# FAHFA 15:0_18:0;O

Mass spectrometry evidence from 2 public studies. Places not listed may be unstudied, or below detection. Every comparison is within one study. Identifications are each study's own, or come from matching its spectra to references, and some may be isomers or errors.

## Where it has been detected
  whole body (Haemonchus contortus); 1 study
  intestinal lumen (Homo sapiens); 1 study
  stool (Homo sapiens); 1 study